# Homo sapiens TBCEL (Tubulin-specific chaperone cofactor E-like protein) (entries 1 to 166 of 332)

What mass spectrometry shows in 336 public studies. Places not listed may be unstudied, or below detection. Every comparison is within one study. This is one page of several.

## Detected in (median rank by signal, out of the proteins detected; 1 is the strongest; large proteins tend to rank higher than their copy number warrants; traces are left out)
red blood cells	#360 of 760 (5 studies, 230 to 630)
reticulocytes	#470 of 1200 (1 study)
testis	#1300 of 5700 (1 study)
blood	#840 of 2200 (2 studies, 650 to 1000)
bone marrow reticulocytes	#770 of 1700 (1 study)
HEK293T cells (Homo sapiens with Severe acute respiratory syndrome coronavirus 2)	#1400 of 5200 (1 study)
sperm	#1700 of 5000 (5 studies, 1400 to 3000)
bronchoalveolar lavage fluid	#1700 of 4600 (1 study)
synovial membrane	#2100 of 7000 (1 study)
cardiac fibroblasts	#1600 of 3900 (1 study)
iPSC-derived endothelial cells	#2200 of 6700 (1 study)
HFFF2 cells	#2200 of 6700 (1 study)
Hs 578T cells	#2100 of 5500 (1 study)
infected red blood cells (Plasmodium falciparum with Homo sapiens)	#1200 of 1900 (1 study)
bone marrow mesenchymal stromal cells	#2100 of 5800 (1 study)
LM2 cells	#2500 of 7400 (1 study)
right atrium	#2100 of 5200 (2 studies, 1700 to 2500)
stem cell-derived islets	#2000 of 4700 (1 study)
cardiac organoids	#2300 of 5200 (2 studies, 2100 to 2400)
synovial fibroblasts	#2400 of 6000 (1 study)
cardiac microtissues	#1700 of 2800 (1 study)
mammary epithelial and breast cancer cell lines	#2100 of 4300 (1 study)
endothelial colony forming cells	#3000 of 8300 (1 study)
skin fibroblasts	#2400 of 5100 (4 studies, 1600 to 2900)
left atrium	#2400 of 5300 (1 study)
mesangial cells	#2800 of 6800 (1 study)
OCI-AML3 cells	#1800 of 2900 (1 study)
pleura	#2500 of 5500 (1 study)
pancreas	#2500 of 5500 (2 studies, 1900 to 3100)
Panc 10.05 cells	#2500 of 5500 (1 study)
kidney tubular epithelial cells	#3300 of 9200 (1 study)
mature monocyte-derived dendritic cells	#2100 of 3800 (1 study)
lentoid bodies	#3300 of 8700 (1 study)
OPM-2 cells	#3200 of 8100 (1 study)
cardiac endothelial cells	#3300 of 8400 (1 study)
kidney endothelial cells	#3300 of 8500 (1 study)
Merkel cell carcinoma xenograft tumor (Homo sapiens with Mus musculus)	#3700 of 11000 (1 study)
skull bone marrow	#2400 of 4300 (1 study)
paraganglioma	#2100 of 3500 (1 study)
lymphoma cell lines	#3500 of 9100 (1 study)
SaOS-2 cells	#3100 of 7000 (1 study)
lung endothelial cells	#3400 of 8500 (1 study)
pelvis bone marrow	#2700 of 5500 (1 study)
GAMG cells	#3000 of 6600 (1 study)
LNCaP cells	#3000 of 6400 (4 studies, 2800 to 3900)
dermal fibroblasts	#2800 of 5700 (6 studies, 2000 to 4100)
blood outgrowth endothelial cells	#3400 of 8300 (1 study)
glioblastoma cells	#3200 of 7200 (3 studies, 2600 to 4600)
liver endothelial cells	#3500 of 8400 (1 study)
vertebra bone marrow	#2800 of 5400 (1 study)
white matter	#3200 of 6900 (1 study)
MRC-5 cells	#2900 of 5900 (1 study)
EBC-1 cells	#3200 of 7100 (1 study)
dermal microvascular endothelial cells	#3100 of 6500 (1 study)
SEM cells	#3500 of 8100 (1 study)
MRC-5 cells (Homo sapiens with Simian adenovirus Y25 with Severe acute respiratory syndrome coronavirus 2)	#3000 of 5900 (1 study)
blood platelets	#2400 of 3700 (2 studies, 2200 to 2500)
osteoblasts	#3300 of 7100 (1 study)
NCI-H929 cells	#3700 of 8500 (1 study)
LP-1 cells	#3600 of 8100 (1 study)
lung	#3600 of 8300 (2 studies, 3400 to 3800)
aortic endothelial cells	#3700 of 8600 (1 study)
Huh7 cells	#3800 of 9000 (4 studies, 3000 to 5100)
monocyte-derived mature dendritic cells	#2500 of 3900 (1 study)
subcutaneous adipose tissue	#2800 of 4800 (2 studies, 1700 to 3800)
aortic valve	#2500 of 3800 (1 study)
NB1 cells	#3700 of 8300 (2 studies, 2700 to 4700)
left ventricle	#3000 of 5600 (4 studies, 2200 to 4300)
iPSC-derived neuronal cells	#3600 of 7600 (1 study)
mesenchymal stem cells	#3400 of 6900 (2 studies, 3300 to 3400)
colon	#2800 of 4800 (1 study)
medulloblastoma	#3600 of 7700 (2 studies, 3300 to 3800)
bone marrow plasma cells	#3100 of 5900 (1 study)
articular chondrocytes	#3500 of 7200 (1 study)
cancer-associated fibroblasts	#3300 of 6700 (2 studies, 2600 to 4000)
iPSC-derived macrophages	#3900 of 9100 (1 study)
heart left ventricle	#3400 of 6800 (2 studies, 2900 to 3800)
22Rv1 cells	#3400 of 6700 (3 studies, 2500 to 3900)
HUVEC	#3600 of 7500 (4 studies, 2100 to 4300)
RKO cells	#3200 of 5900 (1 study)
hTERT RPE-1 cells	#3600 of 7800 (2 studies, 3400 to 3800)
fibroblasts (Homo sapiens with human cytomegalovirus)	#3400 of 6600 (1 study)
brain endothelial cells	#3800 of 8500 (1 study)
SK-OV-3 cells	#2600 of 3900 (1 study)
soleus muscle	#2800 of 4700 (2 studies, 2400 to 3300)
prefrontal cortex	#3800 of 8500 (1 study)
adrenal gland	#3500 of 6900 (2 studies, 2800 to 4200)
gingival fibroblasts (Homo sapiens with Human alphaherpesvirus 1)	#3000 of 5200 (1 study)
substantia nigra	#3000 of 5200 (1 study)
midbrain organoids	#3300 of 6300 (1 study)
HMC3 cells	#3800 of 8200 (1 study)
HFFF-TERT fibroblasts (Homo sapiens with Human betaherpesvirus 5)	#3600 of 7000 (2 studies, 1900 to 5200)
hippocampus	#2900 of 4800 (1 study)
foreskin fibroblasts	#4000 of 9000 (1 study)
HFFF-TERT fibroblasts (Homo sapiens with human cytomegalovirus)	#3200 of 5800 (1 study)
MDA-MB-231 cells	#3600 of 7000 (9 studies, middle half 3500 to 4500)
melanoma cells	#3700 of 7400 (1 study)
medulloblastoma tumor	#3900 of 8300 (1 study)
HFFF2 cells (Homo sapiens with Human betaherpesvirus 5)	#3600 of 6800 (1 study)
myocardium	#3300 of 6000 (1 study)
NCI-H292 cells	#3300 of 6000 (1 study)
cholangiocytes	#3800 of 7500 (1 study)
interventricular septum	#3200 of 5400 (1 study)
granulosa cells	#3300 of 5700 (1 study)
iPSC-derived cardiomyocytes	#3500 of 6400 (4 studies, 2300 to 5100)
brain microvascular endothelial cells	#3600 of 6500 (2 studies, 3400 to 3700)
brain	#3500 of 6300 (1 study)
bone marrow mesenchymal stem cells	#3700 of 7100 (1 study)
kidney tubulointerstitium	#3700 of 6800 (1 study)
liver	#3400 of 5700 (6 studies, 2400 to 3500)
lung microvascular endothelial cells	#3000 of 4600 (1 study)
osteosarcoma cells	#3800 of 7100 (1 study)
mobilized peripheral blood CD34+ cells	#4100 of 8300 (1 study)
giant cell tumor of bone cells	#3800 of 7000 (1 study)
cerebral organoids	#3900 of 7500 (3 studies, 3500 to 4100)
primary hepatocytes	#3300 of 5400 (2 studies, 3300 to 3400)
K029A cells	#3600 of 6300 (1 study)
choroid plexus organoids	#3600 of 6300 (1 study)
A2780 cells	#4000 of 7600 (2 studies, 2900 to 5000)
HFFF-TERT fibroblasts	#3800 of 6900 (2 studies, 3700 to 3900)
T-REx-293 cells	#3300 of 5200 (1 study)
PANC-1 cells	#4300 of 8500 (2 studies, 3600 to 4900)
VCaP cells	#3900 of 7100 (1 study)
NCI-H660 cells	#4500 of 9500 (1 study)
KCNR cells	#4300 of 8700 (1 study)
cerebral cortex	#3500 of 5500 (2 studies, 3300 to 3600)
pericytes (Homo sapiens with Severe acute respiratory syndrome coronavirus 2)	#3700 of 6500 (1 study)
T47D cells	#3500 of 5600 (3 studies, 3000 to 3700)
2-cell embryo	#3600 of 6100 (1 study)
hippocampal graft (Homo sapiens with Mus musculus)	#4100 of 7600 (1 study)
iPSC-derived myoblasts	#3500 of 5700 (1 study)
renal proximal tubular epithelial cells (Homo sapiens with BK polyomavirus)	#4100 of 7500 (1 study)
pericytes (Homo sapiens with Human immunodeficiency virus 1 with Severe acute respiratory syndrome coronavirus 2)	#3800 of 6500 (1 study)
iPSC-derived neural cells	#4300 of 8300 (1 study)
MCF7 and T47D cells	#4100 of 7400 (1 study)
PC-3 cells	#4100 of 7500 (5 studies, 3400 to 5200)
renal proximal tubular epithelial cells	#4100 of 7500 (1 study)
iPSC-derived neurons	#4300 of 8100 (3 studies, 2500 to 4400)
monocyte-derived macrophages	#3600 of 5800 (1 study)
cancer cell lines	#4000 of 6900 (2 studies, 3800 to 4100)
colorectal tumor	#4800 of 10000 (1 study)
double-positive cells	#3600 of 5800 (1 study)
pancreatic tumor	#4300 of 8200 (2 studies, 3700 to 5000)
HPAC cells	#3800 of 6100 (1 study)
embryonic stem cells	#4600 of 9300 (2 studies, 4400 to 4900)
SW480 cells	#4100 of 7400 (6 studies, 2500 to 5200)
Ramos cells	#4000 of 6800 (1 study)
BT-549 cells	#4000 of 7000 (3 studies, 3100 to 4700)
PSN1 cells	#4600 of 8900 (1 study)
iPSC-derived midbrain progenitor cells	#4000 of 6700 (1 study)
BT-474 cells	#4200 of 7300 (2 studies, 3100 to 5200)
LPS141 cells	#4000 of 6600 (1 study)
induced neurons	#4200 of 7600 (3 studies, 4100 to 4800)
ovarian tumor	#4200 of 7300 (3 studies, 4200 to 5100)
WM239A cells	#4100 of 7200 (1 study)
cortical organoids	#3800 of 6100 (1 study)
HAP1 cells	#4500 of 8600 (3 studies, 2700 to 5200)
A375 cells	#4400 of 8100 (3 studies, 3800 to 5900)
HEK293T cells	#4200 of 7400 (10 studies, middle half 3700 to 4700)
SK-MEL-2 cells	#4000 of 6600 (1 study)
iPSC-derived astrocytes	#4100 of 6900 (2 studies, 3800 to 4400)
MDA-MB-231-LM2 cells	#3700 of 5600 (1 study)
skull	#3500 of 5100 (1 study)
SUM159PT cells	#3800 of 6000 (2 studies, 3800 to 3900)
iPSC-derived midbrain dopaminergic neurons	#4100 of 6800 (2 studies, 3800 to 4300)
NCI-H2030 cells	#3900 of 6200 (1 study)